capza1, F-actin-capping protein subunit alpha-1, Xenopus laevis

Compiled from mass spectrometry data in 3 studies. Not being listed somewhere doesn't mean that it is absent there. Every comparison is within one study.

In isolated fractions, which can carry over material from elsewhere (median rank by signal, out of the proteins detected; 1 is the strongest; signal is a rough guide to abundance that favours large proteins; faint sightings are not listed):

egg extract, chromatin; #140 of 1100 (1 study)

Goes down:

Rev1 depletion vs mock depletion, on UV-C treated sperm chromatin, in chromatin-bound proteins from sperm chromatin incubated in Xenopus laevis egg extract: 1.9× (n=4)

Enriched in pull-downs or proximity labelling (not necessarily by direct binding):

Nrp1 pull-down vs IgG control pull-down, in anti-IgG, anti-DCC and anti-Nrp1 immunoprecipitates from brains of Xenopus laevis embryos: quantified only in Nrp1 IP (n=2)